## Protein abundance in a Saccharomyces cerevisiae whole-cell extract digested with trypsin for 1 h at 47 °C with calcium (1 to 307 of 615)

Baker's yeast was grown in glucose-rich YPD broth, ground under liquid nitrogen and boiled in SDS to extract total cellular protein. The protein was acetone-precipitated, redissolved in urea, reduced and alkylated, then digested with trypsin for 1 hour at 47 °C with 10 mM added calcium chloride. Calcium stabilises trypsin against autolysis and heat inactivation, so a short, warmer digest can do the work of a conventional overnight digest at 37 °C. The peptides were dimethyl-labelled and mixed with a differently labelled overnight digest of the same extract before LC-MS/MS.

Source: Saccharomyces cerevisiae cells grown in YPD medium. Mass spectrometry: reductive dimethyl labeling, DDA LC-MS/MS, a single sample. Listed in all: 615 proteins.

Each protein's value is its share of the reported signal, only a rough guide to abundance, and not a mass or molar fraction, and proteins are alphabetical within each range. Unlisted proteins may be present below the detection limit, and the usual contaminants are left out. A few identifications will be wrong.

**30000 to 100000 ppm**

ADH1
CDC19
ENO2
PDC1
TDH3
TEF1

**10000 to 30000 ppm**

EFT1
FBA1
GPM1
HSC82
PGK1
RPL4A/RPL4B
SSA2
SSB2
YEF3

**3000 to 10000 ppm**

ACT1
AHP1
ASC1
CPR1
HSP60
ILV5
OYE2
PMA1/PMA2
RPL10
RPL11B/RPL11A
RPL12B/RPL12A
RPL13B/RPL13A
RPL15A
RPL16A
RPL17A
RPL18B/RPL18A
RPL19B/RPL19A
RPL20B/RPL20A
RPL21B
RPL23B/RPL23A
RPL25
RPL26B/RPL26A
RPL27A/RPL27B
RPL2B/RPL2A
RPL3
RPL31A
RPL32
RPL36B
RPL5
RPL7A/RPL7B
RPL8B
RPL9A/RPL9B
RPP0
RPS0A/RPS0B
RPS11B/RPS11A
RPS12
RPS13
RPS14A/RPS14B
RPS15
RPS17B/RPS17A
RPS18B/RPS18A
RPS1B
RPS2
RPS20
RPS24B/RPS24A
RPS3
RPS31/RPL40B/RPL40A/…
RPS4B/RPS4A
RPS5
RPS6B/RPS6A
RPS7A
RPS8B/RPS8A
RPS9B/RPS9A
SOD1
SSA1
SSC1
SSE1
STI1
TIF1
TMA19
TPI1
TSA1

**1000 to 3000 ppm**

ACO1
ADK1
ALD6
ATP1
ATP2
BMH2
CDC48
CPR6
CYS3
CYS4
EFB1
ENO1
FAS1
FAS2
GDH1
GND1
GPP1
GSP1/GSP2
GUA1
GUS1
HHF1
HXK2
HYP2
IMD3
IPP1
KAP123
KAR2
MET17
MET6
NSR1
OLA1
PAB1
PDC5
PDI1
PET9
PFK1
PFK2
PGI1
POR1
PSA1
RPL14B/RPL14A
RPL1B/RPL1A
RPL24A
RPL28
RPL30
RPL34A/RPL34B
RPL35B/RPL35A
RPL38
RPL43B/RPL43A
RPL6B
RPP2A
RPP2B
RPS10A/RPS10B
RPS16B/RPS16A
RPS19B/RPS19A
RPS1A
RPS21B
RPS22B/RPS22A
RPS23B/RPS23A
RPS25A/RPS25B
RPS26B/RPS26A
RPS28A/RPS28B
RPS29A
SAH1
SAM1
SGT2
SHM2
SPE3
SSZ1
STM1
TAL1
TDH2
THR4
TKL1
URA2
VMA1

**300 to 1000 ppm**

ACB1
ACC1
ACS2
ADO1
ALA1
ALD4
ARB1
ARF1/ARF2
ARO2
ARO4
ASN1
BAT1
BFR1
BMH1
CDC33
CDC60
CIT1
CMD1
COF1
CPR3
DBP2
DED1
DED81
DPM1
DPS1
DUG1
ECM33
EGD1
EGD2
ERG10
ERG11
ERG13
ERG20
ERG6
FPR1
FRS1
FRS2
FUR1
GAS1
GCD11
GFA1
GRS1
GVP36
HCR1
HHT1
HOM2
HOM6
HRI1
HSP10
HSP104
HSP12
HSP82
HTB2/HTB1
IDI1
IDP1
ILS1
ILV1
ILV2
KRS1
LAT1
LEU1
LIA1
LYS21/LYS20
MBF1
MIS1
MLC1
NOP1
NOP56
NOP58
NTF2
PDA1
PIL1
PRT1
PUF6
PYC1/PYC2
RNR2
RNR4
RPG1
RPL16B
RPL17B
RPL29
RPL33A/RPL33B
RPL37A
RPL39
RPL42B/RPL42A
RPS27B/RPS27A
RPS7B
RRP5
RTN1
SAC6
SCP160
SEC53
SES1
SHM1
SIS1
TEF4
THS1
TIF3
TIF5
TIF6
TPM1
TRP5
TRX2/TRX1
TUF1
UGP1
VAS1
VMA2
VMA4
WTM1
YDJ1
YDR341C
YHB1
YHR020W
YRA1
ZEO1
ZPR1
ZUO1

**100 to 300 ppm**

ABP1
ACP1
ADE17
ADE57
ARC1
ARO8
ASN2
ATP7
CBF5
CCT2
CCT8
FPR3
GET3
GLK1
GLN1
GLY1
GRE2
HTA2/HTA1
ILV3
ILV6
KES1
MET5
PDB1
PHO88
PRX1
RLI1
RPL21A
RPL6A
RPL8A
RPN1
SEC23
SOD2
SSS1
SUI1
SUI2
TRP2
ZWF1

Glycolytic and fermentative enzymes lead the list (GAPDH isozyme TDH3, enolase ENO2, pyruvate decarboxylase PDC1, pyruvate kinase CDC19, alcohol dehydrogenase ADH1), as expected for yeast fermenting glucose. Translation elongation factors (TEF1, EFT1, the fungal-specific YEF3) also rank high, followed by many cytosolic ribosomal proteins and Hsp70 chaperones of the SSA and SSB families. Secreted and glucose-repressed enzymes such as invertase SUC2 and maltase MAL12 sit near the bottom.